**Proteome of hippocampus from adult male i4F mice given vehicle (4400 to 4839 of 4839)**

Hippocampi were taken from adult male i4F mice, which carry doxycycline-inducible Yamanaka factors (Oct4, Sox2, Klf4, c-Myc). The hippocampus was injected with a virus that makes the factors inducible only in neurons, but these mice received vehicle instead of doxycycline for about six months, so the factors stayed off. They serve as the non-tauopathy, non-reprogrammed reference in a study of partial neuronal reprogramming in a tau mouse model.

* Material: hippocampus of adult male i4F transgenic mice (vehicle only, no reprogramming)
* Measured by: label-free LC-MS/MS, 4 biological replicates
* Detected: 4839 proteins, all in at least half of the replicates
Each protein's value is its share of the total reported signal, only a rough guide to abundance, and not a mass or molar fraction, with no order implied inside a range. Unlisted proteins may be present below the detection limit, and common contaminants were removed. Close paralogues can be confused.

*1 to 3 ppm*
* ABC-type oligopeptide transporter ABCB9 (Abcb9) [Q9JJ59]
* Adenylate cyclase type 8 (Adcy8) [P97490]
* Gamma-adducin (Add3) [Q9QYB5]
* Hydroxyacid-oxoacid transhydrogenase, mitochondrial (Adhfe1) [Q8R0N6]
* Adiponectin (Adipoq) [Q60994]
* Arf-GAP with GTPase, ANK repeat and PH domain-containing protein 2 (Agap2) [Q3UHD9]
* Protein argonaute-1 (Ago1) [Q8CJG1]
* Angiotensinogen (Agt) [P11859]
* Adherens junction-associated protein 1 (Ajap1) [A2ALI5]
* A-kinase anchor protein 8 (Akap8) [Q9DBR0]
* Alkaline phosphatase, tissue-nonspecific isozyme (Alpl) [P09242]
* E3 ubiquitin-protein ligase AMFR (Amfr) [Q9R049]
* Amphoterin-induced protein 1 (Amigo1) [Q80ZD8]
* Mineralization regulator ANKH (Ankh) [Q9JHZ2]
* Arf-GAP with Rho-GAP domain, ANK repeat and PH domain-containing protein 1 (Arap1) [Q4LDD4]
* Arginase-2, mitochondrial (Arg2) [O08691]
* Rho guanine nucleotide exchange factor 28 (Arhgef28) [P97433]
* E3 ubiquitin-protein ligase ARIH2 (Arih2) [Q9Z1K6]
* Protein ARK2N (Ark2n) [Q8BH50]
* Armadillo repeat-containing protein 8 (Armc8) [Q9DBR3]
* Astrotactin-2 (Astn2) [Q80Z10]
* Autophagy-related protein 13 (Atg13) [Q91YI1]
* Cysteine protease ATG4C (Atg4c) [Q811C2]
* Phospholipid-transporting ATPase 11C (Atp11c) [Q9QZW0]
* Probable phospholipid-transporting ATPase IIB (Atp9b) [P98195]
* BCL2/adenovirus E1B 19 kDa protein-interacting protein 3 (Bnip3) [O55003]
* BMP/retinoic acid-inducible neural-specific protein 2 (Brinp2) [Q6DFY8]
* Transcription factor BTF3 (Btf3) [Q64152]
* Protein BUD31 homolog (Bud31) [Q6PGH1]
* Carbonic anhydrase 5B, mitochondrial (Ca5b) [Q9QZA0]
* Calcium/calmodulin-dependent protein kinase type II subunit delta (Camk2d) [Q6PHZ2]
* Probable cysteine--tRNA ligase, mitochondrial (Cars2) [Q8BYM8]
* Caveolin-1 (Cav1) [P49817]
* Caveolae-associated protein 3 (Cavin3) [Q91VJ2]
* Centriolar coiled-coil protein of 110 kDa (Ccp110) [Q7TSH4]
* CD151 antigen (Cd151) [O35566]
* H-2 class II histocompatibility antigen gamma chain (Cd74) [P04441]
* Pre-mRNA-processing factor 17 (Cdc40) [Q9DC48]
* Parafibromin (Cdc73) [Q8JZM7]
* CUGBP Elav-like family member 4 (Celf4) [Q7TSY6]
* Small ribosomal subunit protein mS37 (Chchd1) [Q9CQA6]
* Choline dehydrogenase, mitochondrial (Chdh) [Q8BJ64]
* Protein capicua homolog (Cic) [Q924A2]
* Creatine kinase M-type (Ckm) [P07310]
* H(+)/Cl(-) exchange transporter 7 (Clcn7) [O70496]
* Calmin (Clmn) [Q8C5W0]
* Calponin-2 (Cnn2) [Q08093]
* CCR4-NOT transcription complex subunit 11 (Cnot11) [Q9CWN7]
* Contactin-associated protein like 5-3 (Cntnap5c) [Q0V8T7]
* Cytochrome c oxidase assembly factor 4 homolog, mitochondrial (COA4) [Q8BT51]
* Coilin (Coil) [Q5SU73]
* Procollagen galactosyltransferase 1 (Colgalt1) [Q8K297]
* Atypical kinase COQ8B, mitochondrial (Coq8b) [Q566J8]
* Cytoplasmic polyadenylation element-binding protein 4 (Cpeb4) [Q7TN98]
* Cytokine receptor-like factor 3 (Crlf3) [Q9Z2L7]
* Cysteine and glycine-rich protein 2 (Csrp2) [P97314]
* Protein CUSTOS (Custos) [Q3UY34]
* Coxsackievirus and adenovirus receptor homolog (Cxadr) [P97792]
* Lanosterol 14-alpha demethylase (Cyp51a1) [Q8K0C4]
* Decorin (Dcn) [P28654]
* Neuronal migration protein doublecortin (Dcx) [O88809]
* DDRGK domain-containing protein 1 (Ddrgk1) [Q80WW9]
* DENN domain-containing protein 5B (Dennd5b) [A2RSQ0]
* 2-(3-amino-3-carboxypropyl)histidine synthase subunit 1 (Dph1) [Q5NCQ5]
* 2-(3-amino-3-carboxypropyl)histidine synthase subunit 2 (Dph2) [Q9CR25]
* Dynein light chain Tctex-type 1 (Dynlt1) [P51807]
* Nondiscriminating glutamyl-tRNA synthetase EARS2, mitochondrial (Ears2) [Q9CXJ1]
* Early estrogen-induced gene 1 protein (Eeig1) [Q78T81]
* Eukaryotic translation initiation factor 1A (Eif1a) [Q60872]
* Interferon-induced, double-stranded RNA-activated protein kinase (Eif2ak2) [Q03963]
* Ectoderm-neural cortex protein 1 (Enc1) [O35709]
* Ectonucleoside triphosphate diphosphohydrolase 3 (Entpd3) [Q8BFW6]
* Ectopic P granules protein 5 homolog (Epg5) [Q80TA9]
* Ephrin type-A receptor 6 (Epha6) [Q62413]
* Ephrin type-B receptor 3 (Ephb3) [P54754]
* DNA excision repair protein ERCC-1 (Ercc1) [P07903]
* Extended synaptotagmin-1 (Esyt1) [Q3U7R1]
* Protein FAM110B (Fam110b) [Q8C739]
* Constitutive coactivator of peroxisome proliferator-activated receptor gamma (Fam120b) [Q6RI63]
* Protein FAM168A (Fam168a) [Q8BGZ2]
* Fibulin-1 (Fbln1) [Q08879]
* Peptidyl-prolyl cis-trans isomerase FKBP9 (Fkbp9) [Q9Z247]
* Alpha-(1,6)-fucosyltransferase (Fut8) [Q9WTS2]
* Frataxin, mitochondrial (Fxn) [O35943]
* Transcriptional repressor p66 alpha (Gatad2a) [Q8CHY6]
* Glutaredoxin-2, mitochondrial (Glrx2) [Q923X4]
* Glutamate receptor ionotropic, kainate 3 (Grik3) [B1AS29]
* Gastrin-releasing peptide (Grp) [Q8R1I2]
* Glutathione S-transferase Mu 6 (Gstm6) [O35660]
* Guanylate kinase (Guk1) [Q64520]
* H-2 class I histocompatibility antigen, K-B alpha chain (H2-K1) [P01901]
* Histone H2AX (H2ax) [P27661]
* 2-hydroxyacyl-CoA lyase 1 (Hacl1) [Q9QXE0]
* Protein Hikeshi (Hikeshi) [Q9DD02]
* Signal peptide peptidase (Hm13) [Q9D8V0]
* Porphobilinogen deaminase (Hmbs) [P22907]
* 3-keto-steroid reductase/17-beta-hydroxysteroid dehydrogenase 7 (Hsd17b7) [O88736]
* 5-hydroxytryptamine receptor 1A (Htr1a) [Q64264]
* Huntingtin-interacting protein K (Hypk) [Q9CR41]
* Interferon-induced 35 kDa protein homolog (Ifi35) [Q9D8C4]
* Interferon-induced transmembrane protein 3 (Ifitm3) [Q9CQW9]
* Interleukin-18 (Il18) [P70380]
* Integrin-linked kinase-associated serine/threonine phosphatase 2C (Ilkap) [Q8R0F6]
* Interferon regulatory factor 2-binding protein 1 (Irf2bp1) [Q8R3Y8]
* KN motif and ankyrin repeat domain-containing protein 2 (Kank2) [Q8BX02]
* Kv channel-interacting protein 4 (Kcnip4) [Q6PHZ8]
* Potassium voltage-gated channel subfamily KQT member 3 (Kcnq3) [Q8K3F6]
* KH domain-containing, RNA-binding, signal transduction-associated protein 2 (Khdrbs2) [Q9WU01]
* Kinesin-like protein KIF21B (Kif21b) [Q9QXL1]
* Kinesin light chain 3 (Klc3) [Q91W40]
* KxDL motif-containing protein 1 (Kxd1) [Q80XH1]
* Leucine-rich repeat LGI family member 4 (Lgi4) [Q8K1S1]
* Serine/threonine-protein kinase LMTK2 (Lmtk2) [Q3TYD6]
* Leucine-rich repeat and calponin homology domain-containing protein 1 (Lrch1) [P62046]
* U6 snRNA-associated Sm-like protein LSm5 (Lsm5) [P62322]
* Leucine-zipper-like transcriptional regulator 1 (Lztr1) [Q9CQ33]
* Alpha-mannosidase 2x (Man2a2) [Q8BRK9]
* Mitogen-activated protein kinase kinase kinase kinase 4 (Map4k4) [P97820]
* Microtubule-associated protein 9 (Map9) [Q3TRR0]
* Methyl-CpG-binding domain protein 2 (Mbd2) [Q9Z2E1]
* Mediator of RNA polymerase II transcription subunit 11 (Med11) [Q9D8C6]
* Mediator of RNA polymerase II transcription subunit 22 (Med22) [Q62276]
* Multiple epidermal growth factor-like domains protein 10 (Megf10) [Q6DIB5]
* Multiple epidermal growth factor-like domains protein 9 (Megf9) [Q8BH27]
* Mid1-interacting protein 1 (Mid1ip1) [Q9CQ20]
* Small ribosomal subunit protein uS11m (Mrps11) [Q9DCA2]
* Large ribosomal subunit protein mL66 (Mrps18a) [Q99N85]
* DNA mismatch repair protein Msh2 (Msh2) [P43247]
* Metallothionein-2 (Mt2) [P02798]
* NADH-ubiquinone oxidoreductase chain 5 (Mtnd5) [P03921]
* Diphosphomevalonate decarboxylase (Mvd) [Q99JF5]
* Unconventional myosin-Ib (Myo1b) [P46735]
* Asparaginyl-tRNA synthetase (Nars2) [Q8BGV0]
* Nuclear autoantigenic sperm protein (Nasp) [Q99MD9]
* Neuron navigator 1 (Nav1) [Q8CH77]
* Serine/threonine-protein kinase Nek6 (Nek6) [Q9ES70]
* Nestin (Nes) [Q6P5H2]
* Neurogenic differentiation factor 2 (Neurod2) [Q62414]
* N-myc-interactor (Nmi) [O35309]
* 8-oxo-dGDP phosphatase NUDT18 (Nudt18) [Q3U2V3]
* Mitochondrial coenzyme A diphosphatase NUDT8 (Nudt8) [Q9CR24]
* Nucleoporin Nup37 (Nup37) [Q9CWU9]
* Nuclear RNA export factor 1 (Nxf1) [Q99JX7]
* Optineurin (Optn) [Q8K3K8]
* Protein OS-9 (Os9) [Q8K2C7]
* Ubiquitin thioesterase OTUB2 (Otub2) [Q9CQX0]
* Protein mono-ADP-ribosyltransferase PARP12 (Parp12) [Q8BZ20]
* PCI domain-containing protein 2 (Pcid2) [Q8BFV2]
* PDZ and LIM domain protein 2 (Pdlim2) [Q8R1G6]
* PDZ and LIM domain protein 3 (Pdlim3) [O70209]
* Peroxisomal trans-2-enoyl-CoA reductase (Pecr) [Q99MZ7]
* Phosphatase and actin regulator 4 (Phactr4) [Q501J7]
* Phosphorylated adapter RNA export protein (Phax) [Q9JJT9]
* Pleckstrin homology-like domain family A member 3 (Phlda3) [Q9WV95]
* PTB-containing, cubilin and LRP1-interacting protein (Pid1) [Q3UBG2]
* PIH1 domain-containing protein 1 (Pih1d1) [Q9CQJ2]
* E3 ubiquitin-protein ligase Praja-1 (Pja1) [O55176]
* Tissue-type plasminogen activator (Plat) [P11214]
* Phospholipase D2 (Pld2) [P97813]
* Perilipin-4 (Plin4) [O88492]
* Plasmolipin (Pllp) [Q9DCU2]
* Procollagen-lysine,2-oxoglutarate 5-dioxygenase 1 (Plod1) [Q9R0E2]
* Prepronociceptin (Pnoc) [Q64387]
* DNA polymerase delta subunit 2 (Pold2) [O35654]
* Phosphopantothenate--cysteine ligase (Ppcs) [Q8VDG5]
* Protein phosphatase 1 regulatory inhibitor subunit 16B (Ppp1r16b) [Q8VHQ3]
* Phostensin (Ppp1r18) [Q8BQ30]
* Nuclear inhibitor of protein phosphatase 1 (Ppp1r8) [Q8R3G1]
* Serine/threonine-protein phosphatase 2A 65 kDa regulatory subunit A beta isoform (Ppp2r1b) [Q7TNP2]
* Serine/threonine-protein phosphatase 4 regulatory subunit 1 (Ppp4r1) [Q8K2V1]
* Serine/threonine-protein phosphatase 4 regulatory subunit 2 (Ppp4r2) [Q0VGB7]
* Serine/threonine-protein phosphatase 4 regulatory subunit 3A (Ppp4r3a) [Q6P2K6]
* Paraspeckle component 1 (Pspc1) [Q8R326]
* Receptor-type tyrosine-protein phosphatase kappa (Ptprk) [P35822]
* Uncharacterized protein C1orf50 homolog (Q5EBG8)
* Uncharacterized protein C1orf21 homolog (Q8K207)
* UPF0235 protein C15orf40 homolog (Q9CRC3)
* Glutaredoxin-like protein C5orf63 homolog (Q9CWB7)
* Ras-related protein Rab-22A (Rab22a) [P35285]
* Ras-related C3 botulinum toxin substrate 2 (Rac2) [Q05144]
* Ribonucleoprotein PTB-binding 1 (Raver1) [Q9CW46]
* RNA-binding protein 39 (Rbm39) [Q8VH51]
* Retinol-binding protein 4 (Rbp4) [Q00724]
* Reelin (Reln) [Q60841]
* Ribose-5-phosphate isomerase (Rpia) [P47968]
* Ras-related GTP-binding protein A (Rraga) [Q80X95]
* Arginine/serine-rich coiled-coil protein 2 (Rsrc2) [A2RTL5]
* Scaffold attachment factor B2 (Safb2) [Q80YR5]
* Thialysine N-epsilon-acetyltransferase (Sat2) [Q6P8J2]
* Scavenger receptor class B member 1 (Scarb1) [Q61009]
* Selenocysteine lyase (Scly) [Q9JLI6]
* Short coiled-coil protein (Scoc) [Q78YZ6]
* Serine hydrolase-like protein (Serhl) [Q9EPB5]
* Plasma protease C1 inhibitor (Serping1) [P97290]
* Serine hydroxymethyltransferase, cytosolic (Shmt1) [P50431]
* Suppressor of IKBKE 1 (Sike1) [Q9CPR7]
* Mitochondrial ornithine transporter 1 (Slc25a15) [Q9WVD5]
* Zinc transporter SLC39A7 (Slc39a7) [Q31125]
* Solute carrier organic anion transporter family member 1C1 (Slco1c1) [Q9ERB5]
* SWI/SNF-related matrix-associated actin-dependent regulator of chromatin subfamily A member 4 (Smarca4) [Q3TKT4]
* Guanine nucleotide exchange protein SMCR8 (Smcr8) [Q3UMB5]
* Survival of motor neuron-related-splicing factor 30 (Smndc1) [Q8BGT7]
* Sphingomyelin phosphodiesterase 2 (Smpd2) [O70572]
* Extracellular superoxide dismutase [Cu-Zn] (Sod3) [O09164]
* Ankyrin repeat domain-containing protein SOWAHA (Sowaha) [Q8BLS7]
* Spartin (Spart) [Q8R1X6]
* Cytospin-A (Specc1l) [Q2KN98]
* Sprouty-related, EVH1 domain-containing protein 1 (Spred1) [Q924S8]
* Protein sprouty homolog 2 (Spry2) [Q9QXV8]
* Sulfiredoxin-1 (Srxn1) [Q9D975]
* StAR-related lipid transfer protein 5 (Stard5) [Q9EPQ7]
* Signal transducer and activator of transcription 5B (Stat5b) [P42232]
* Serine/threonine-protein kinase 10 (Stk10) [O55098]
* Serine/threonine-protein kinase 38 (Stk38) [Q91VJ4]
* STE20-related kinase adapter protein alpha (Strada) [Q3UUJ4]
* Syntaxin-5 (Stx5) [Q8K1E0]
* Sushi domain-containing protein 2 (Susd2) [Q9DBX3]
* Tyrosine-protein kinase SYK (Syk) [P48025]
* Antigen peptide transporter 1 (Tap1) [P21958]
* F-box-like/WD repeat-containing protein TBL1XR1 (Tbl1xr1) [Q8BHJ5]
* THO complex subunit 7 homolog (Thoc7) [Q7TMY4]
* Tenascin (Tnc) [Q80YX1]
* Torsin-1A (Tor1a) [Q9ER39]
* Torsin-1B (Tor1b) [Q9ER41]
* Tubulin polyglutamylase complex subunit 1 (Tpgs1) [Q99MS8]
* tRNA (guanine(37)-N(1))-methyltransferase (Trmt5) [Q9D0C4]
* E3 ubiquitin-protein ligase TTC3 (Ttc3) [O88196]
* Ubiquitin-associated protein 1 (Ubap1) [Q8BH48]
* Ubiquitin-conjugating enzyme E2 variant 3 (Uevld) [Q3U1V6]
* Uridine phosphorylase 1 (Upp1) [P52624]
* Ubiquinol-cytochrome-c reductase complex assembly factor 3 (Uqcc3) [Q8K2T4]
* Ubiquitin carboxyl-terminal hydrolase 39 (Usp39) [Q3TIX9]
* von Hippel-Lindau disease tumor suppressor (Vhl) [P40338]
* VIP peptides (Vip) [P32648]
* WD repeat-containing protein 41 (Wdr41) [Q3UDP0]
* WD and tetratricopeptide repeats protein 1 (Wdtc1) [Q80ZK9]
* Protein KIBRA (Wwc1) [Q5SXA9]
* NEDD4-like E3 ubiquitin-protein ligase WWP2 (Wwp2) [Q9DBH0]
* Xaa-Pro aminopeptidase 3 (Xpnpep3) [B7ZMP1]
* Protein YIPF5 (Yipf5) [Q9EQQ2]
* YTH domain-containing protein 1 (Ythdc1) [E9Q5K9]
* Zinc finger CCCH domain-containing protein 18 (Zc3h18) [Q0P678]
* Zinc finger MYM-type protein 3 (Zmym3) [Q9JLM4]
* Zinc finger protein 512 (Znf512) [Q69Z99]

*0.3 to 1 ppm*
* ATP-binding cassette sub-family C member 4 (Abcc4) [E9Q236]
* Arf-GAP with coiled-coil, ANK repeat and PH domain-containing protein 2 (Acap2) [Q6ZQK5]
* Acyl-CoA synthetase short-chain family member 3, mitochondrial (Acss3) [Q14DH7]
* N-acyl-aromatic-L-amino acid amidohydrolase (carboxylate-forming) (Acy3) [Q91XE4]
* Double-stranded RNA-specific editase 1 (Adarb1) [Q91ZS8]
* A-kinase anchor protein 13 (Akap13) [E9Q394]
* Ankyrin repeat and LEM domain-containing protein 2 (Ankle2) [Q6P1H6]
* Arylsulfatase G (Arsg) [Q3TYD4]
* BBSome complex member BBS2 (Bbs2) [Q9CWF6]
* Bone marrow stromal antigen 2 (Bst2) [Q8R2Q8]
* Bystin (Bysl) [O54825]
* Voltage-dependent L-type calcium channel subunit alpha-1C (Cacna1c) [Q01815]
* Voltage-dependent T-type calcium channel subunit alpha-1H (Cacna1h) [O88427]
* Calcium/calmodulin-dependent protein kinase II inhibitor 2 (Camk2n2) [Q78WH7]
* Capping protein, Arp2/3 and myosin-I linker protein 3 (Carmil3) [Q3UFQ8]
* Carbonyl reductase [NADPH] 2 (Cbr2) [P08074]
* CCN family member 3 (Ccn3) [Q64299]
* Monocyte differentiation antigen CD14 (Cd14) [P10810]
* Cytidine deaminase (Cda) [P56389]
* Phosphatidate cytidylyltransferase 1 (Cds1) [P98191]
* Centrosomal protein of 41 kDa (Cep41) [Q99NF3]
* Lipid scramblase CLPTM1L (Clptm1l) [Q8BXA5]
* CCR4-NOT transcription complex subunit 4 (Cnot4) [Q8BT14]
* Conserved oligomeric Golgi complex subunit 1 (Cog1) [Q9Z160]
* Collagen alpha-1(XV) chain (Col15a1) [O35206]
* Collagen alpha-2(I) chain (Col1a2) [Q01149]
* Macrophage colony-stimulating factor 1 receptor (Csf1r) [P09581]
* Alpha-catulin (Ctnnal1) [O88327]
* Dipeptidyl peptidase 1 (Ctsc) [P97821]
* CUE domain-containing protein 1 (Cuedc1) [Q8R3V6]
* Cytochrome P450 20A1 (Cyp20a1) [Q8BKE6]
* Death-associated protein kinase 1 (Dapk1) [Q80YE7]
* Deoxyhypusine synthase (Dhps) [Q3TXU5]
* Dynein axonemal heavy chain 1 (Dnah1) [E9Q8T7]
* Desmoplakin (Dsp) [E9Q557]
* EGF-containing fibulin-like extracellular matrix protein 1 (Efemp1) [Q8BPB5]
* Echinoderm microtubule-associated protein-like 6 (Eml6) [Q5SQM0]
* Ectonucleotide pyrophosphatase/phosphodiesterase family member 1 (Enpp1) [P06802]
* Glutamate-rich protein 5 (Erich5) [Q8K0S2]
* Ethanolamine-phosphate phospho-lyase (Etnppl) [Q8BWU8]
* Exosome complex component RRP4 (Exosc2) [Q8VBV3]
* Protein FAM131A (Fam131a) [Q8BWU3]
* High affinity immunoglobulin gamma Fc receptor I (Fcgr1) [P26151]
* Low affinity immunoglobulin gamma Fc region receptor III-A (Fcgr4) [A0A0B4J1G0]
* FGGY carbohydrate kinase domain-containing protein (Fggy) [A2AJL3]
* GTPase-activating Rap/Ran-GAP domain-like protein 3 (Garnl3) [Q3V0G7]
* Guanylate-binding protein 1 (Gbp1) [Q01514]
* Guanylate-binding protein 5 (Gbp5) [Q8CFB4]
* Gap junction gamma-2 protein (Gjc2) [Q8BQU6]
* Glucocorticoid-induced transcript 1 protein (Glcci1) [Q8K3I9]
* G-protein coupled receptor-associated sorting protein 2 (Gprasp2) [Q8BUY8]
* Glutathione peroxidase 3 (Gpx3) [P46412]
* Protein Aster-A (Gramd1a) [Q8VEF1]
* Metabotropic glutamate receptor 8 (Grm8) [P47743]
* Interferon-induced very large GTPase 1 (Gvin1) [Q80SU7]
* H-2 class II histocompatibility antigen, A-B alpha chain (H2-Aa) [P14434]
* HEAT repeat-containing protein 3 (Heatr3) [Q8BQM4]
* Non-histone chromosomal protein HMG-14 (Hmgn1) [P18608]
* High mobility group nucleosome-binding domain-containing protein 3 (Hmgn3) [Q9DCB1]
* ICOS ligand (Icoslg) [Q9JHJ8]
* Intraflagellar transport protein 140 homolog (Ift140) [E9PY46]
* Protein turtle homolog B (Igsf9b) [E9PZ19]
* Inhibitor of carbonic anhydrase (Inhca) [Q9DBD0]
* Insulin receptor (Insr) [P15208]
* Integrator complex subunit 13 (IntS13) [Q8QZV7]
* Interferon regulatory factor 2-binding protein 2 (Irf2bp2) [E9Q1P8]
* Ubiquitin-like protein ISG15 (Isg15) [Q64339]
* Integrin alpha-X (Itgax) [Q9QXH4]
* KN motif and ankyrin repeat domain-containing protein 3 (Kank3) [Q9Z1P7]
* LIM domain and actin-binding protein 1 (Lima1) [Q9ERG0]
* DISP complex protein LRCH3 (Lrch3) [Q8BVU0]
* Volume-regulated anion channel subunit LRRC8D (Lrrc8d) [Q8BGR2]
* Microtubule-actin cross-linking factor 1, isoforms 1/2/3/4 (Macf1) [Q9QXZ0]
* Multiple C2 and transmembrane domain-containing protein 1 (Mctp1) [E9PV86]
* Myocardin-related transcription factor A (Mrtfa) [Q8K4J6]
* Poly(A) RNA polymerase, mitochondrial (Mtpap) [Q9D0D3]
* Musculoskeletal embryonic nuclear protein 1 (Mustn1) [Q99JI1]
* Myelin transcription factor 1-like protein (Myt1l) [P97500]
* NEDD4-binding protein 3 (N4bp3) [Q8C7U1]
* Nucleus accumbens-associated protein 2 (Nacc2) [Q9DCM7]
* Neuron navigator 3 (Nav3) [Q80TN7]
* Next to BRCA1 gene 1 protein (Nbr1) [P97432]
* Nuclear cap-binding protein subunit 3 (Ncbp3) [Q8BZR9]
* Nuclear receptor corepressor 1 (Ncor1) [Q60974]
* Nuclear factor of activated T-cells 5 (Nfat5) [Q9WV30]
* Neurensin-1 (Nrsn1) [P97799]
* Cytosolic 5'-nucleotidase 3A (Nt5c3a) [Q9D020]
* NAD-capped RNA hydrolase NUDT12 (Nudt12) [Q9DCN1]
* NAD(P)H pyrophosphatase NUDT13, mitochondrial (Nudt13) [Q8JZU0]
* Opioid growth factor receptor (Ogfr) [Q99PG2]
* Olfactomedin-like protein 3 (Olfml3) [Q8BK62]
* Ig kappa chain V-II region 7S34.1 (P01630)
* P2Y purinoceptor 12 (P2ry12) [Q9CPV9]
* Beta-parvin (Parvb) [Q9ES46]
* PRKC apoptosis WT1 regulator protein (Pawr) [Q925B0]
* Choline-phosphate cytidylyltransferase A (Pcyt1a) [P49586]
* Sister chromatid cohesion protein PDS5 homolog A (Pds5a) [Q6A026]
* Presequence protease, mitochondrial (Pitrm1) [Q8K411]
* E3 ubiquitin-protein ligase Praja-2 (Pja2) [Q80U04]
* Multifunctional procollagen lysine hydroxylase and glycosyltransferase LH3 (Plod3) [Q9R0E1]
* Bifunctional polynucleotide phosphatase/kinase (Pnkp) [Q9JLV6]
* DNA-directed RNA polymerase II subunit RPB7 (Polr2g) [P62488]
* DNA-directed RNA polymerase II subunit GRINL1A (Polr2m) [Q6P6I6]
* Prolyl-tRNA synthetase associated domain-containing protein 1 (Prorsd1) [Q9D820]
* Protein tyrosine phosphatase type IVA 1 (Ptp4a1) [Q63739]
* Tyrosine-protein phosphatase non-receptor type 6 (Ptpn6) [P29351]
* Guanine nucleotide exchange factor for Rab-3A (Rab3il1) [Q8VDV3]
* Rap guanine nucleotide exchange factor 3 (Rapgef3) [Q8VCC8]
* Retinoblastoma-binding protein 5 (Rbbp5) [Q8BX09]
* RING finger and CHY zinc finger domain-containing protein 1 (Rchy1) [Q9CR50]
* CapZ-interacting protein (Rcsd1) [Q3UZA1]
* RalBP1-associated Eps domain-containing protein 1 (Reps1) [O54916]
* Ribosomal oxygenase 1 (Riox1) [Q9JJF3]
* E3 ubiquitin ligase Rnf157 (Rnf157) [Q3TEL6]
* Ras-related GTP-binding protein B (Rragb) [Q6NTA4]
* Protein S100-A11 (S100a11) [P50543]
* Deoxynucleoside triphosphate triphosphohydrolase SAMHD1 (Samhd1) [Q60710]
* Somatomedin-B and thrombospondin type-1 domain-containing protein (Sbspon) [Q3UPR9]
* Alpha-1-antitrypsin 1-5 (Serpina1e) [Q00898]
* Small G protein signaling modulator 2 (Sgsm2) [Q80U12]
* SH3 and PX domain-containing protein 2B (Sh3pxd2b) [A2AAY5]
* SH2 domain-containing adapter protein D (Shd) [O88834]
* Sialate O-acetylesterase (Siae) [P70665]
* Na(+)/citrate cotransporter (Slc13a5) [Q67BT3]
* Solute carrier family 22 member 4 (Slc22a4) [Q9Z306]
* Sodium/potassium/calcium exchanger 3 (Slc24a3) [Q99PD7]
* Sodium- and chloride-dependent GABA transporter 2 (Slc6a13) [P31649]
* Sodium- and chloride-dependent glycine transporter 2 (Slc6a5) [Q761V0]
* Cationic amino acid transporter 2 (Slc7a2) [P18581]
* SWI/SNF-related matrix-associated actin-dependent regulator of chromatin subfamily D member 3 (Smarcd3) [Q6P9Z1]
* Sorting nexin-24 (Snx24) [Q9CRB0]
* Sorting nexin-33 (Snx33) [Q4VAA7]
* Ankyrin repeat domain-containing protein SOWAHC (Sowahc) [Q8C0J6]
* Spermatogenesis-associated serine-rich protein 2 (Spats2) [Q8K1N4]
* Stimulator of interferon genes protein (Sting1) [Q3TBT3]
* Syntaxin-binding protein 2 (Stxbp2) [Q64324]
* SUN domain-containing protein 2 (Sun2) [Q8BJS4]
* Tudor domain-containing protein 3 (Tdrd3) [Q91W18]
* Metalloproteinase inhibitor 2 (Timp2) [P25785]
* TLC domain-containing protein 4 (Tlcd4) [Q8CGF5]
* Transducin-like enhancer protein 3 (Tle3) [Q08122]
* Transmembrane protein 132E (Tmem132e) [Q6IEE6]
* Mechanosensitive cation channel TMEM63A (Tmem63a) [Q91YT8]
* TATA element modulatory factor (Tmf1) [B9EKI3]
* E3 ubiquitin-protein ligase TRIM56 (Trim56) [Q80VI1]
* Cdc42-interacting protein 4 (Trip10) [Q8CJ53]
* Tetraspanin-14 (Tspan14) [Q8QZY6]
* Tetraspanin-31 (Tspan31) [Q9CQ88]
* UDP-glucuronosyltransferase 1-2 (Ugt1a2) [P70691]
* 2-hydroxyacylsphingosine 1-beta-galactosyltransferase (Ugt8) [Q64676]
* Ubiquitin carboxyl-terminal hydrolase 12 (Usp12) [Q9D9M2]
* Proto-oncogene vav (Vav1) [P27870]
* V-set and transmembrane domain-containing protein 2B (Vstm2b) [Q9JME9]
* V-set and transmembrane domain-containing protein 2-like protein (Vstm2l) [Q6PDS0]
* pre-mRNA 3' end processing protein WDR33 (Wdr33) [Q8K4P0]
* Exportin-5 (Xpo5) [Q924C1]
* Zinc finger CCCH domain-containing protein 11A (Zc3h11a) [Q6NZF1]
* Zinc finger CCCH domain-containing protein 4 (Zc3h4) [Q6ZPZ3]
* Zinc finger protein 638 (Znf638) [Q61464]
* Zinc finger SWIM domain-containing protein 8 (Zswim8) [Q3UHH1]

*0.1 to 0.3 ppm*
* BMP-2-inducible protein kinase (Bmp2k) [Q91Z96]
* Neural cell adhesion molecule L1-like protein (Chl1) [P70232]
* Protein crumbs homolog 2 (Crb2) [Q80YA8]
* Neuferricin (Cyb5d2) [Q5SSH8]
* Echinoderm microtubule-associated protein-like 3 (Eml3) [Q8VC03]
* Protein FAM107B (Fam107b) [Q3TGF2]
* Low affinity immunoglobulin gamma Fc region receptor II (Fcgr2) [P08101]
* Neutral alpha-glucosidase C (Ganc) [Q8BVW0]
* H-2 class II histocompatibility antigen, A beta chain (H2-Ab1) [P14483]
* E3 ubiquitin-protein ligase HERC2 (Herc2) [Q4U2R1]
* Interferon-induced protein with tetratricopeptide repeats 2 (Ifit2) [Q64112]
* Transcription factor JunD (Jund) [P15066]
* BTB/POZ domain-containing protein KCTD3 (Kctd3) [Q8BFX3]
* Lysozyme C-2 (Lyz2) [P08905]
* RNA-binding protein Musashi homolog 1 (Msi1) [Q61474]
* Protein MTSS 1 (Mtss1) [Q8R1S4]
* Unconventional myosin-Ie (Myo1e) [E9Q634]
* Myoferlin (Myof) [Q69ZN7]
* Normal mucosa of esophagus-specific gene 1 protein (Nmes1) [Q810Q5]
* Nitric oxide synthase-interacting protein (Nosip) [Q9D6T0]
* Liprin-beta-1 (Ppfibp1) [Q8C8U0]
* Periodic tryptophan protein 1 homolog (Pwp1) [Q99LL5]
* Regulator of microtubule dynamics protein 2 (Rmdn2) [Q8BSE0]
* Protein S100-A10 (S100a10) [P08207]
* Signal-induced proliferation-associated protein 1 (Sipa1) [P46062]
* A-kinase anchor protein SPHKAP (Sphkap) [Q6NSW3]
* Tensin-3 (Tns3) [Q5SSZ5]
* Ubiquitin carboxyl-terminal hydrolase 54 (Usp54) [Q8BL06]
* XIAP-associated factor 1 (Xaf1) [Q5NBU8]
* NFX1-type zinc finger-containing protein 1 (Znfx1) [Q8R151]

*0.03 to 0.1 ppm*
* Coagulation factor XII (F12) [Q80YC5]
* Interleukin-33 (Il33) [Q8BVZ5]
* Protein O-glucosyltransferase 3 (Poglut3) [G5E897]
* Reticulocalbin-3 (Rcn3) [Q8BH97]

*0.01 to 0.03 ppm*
* Platelet factor 4 (Pf4) [Q9Z126]
* E3 ubiquitin-protein ligase parkin (Prkn) [Q9WVS6]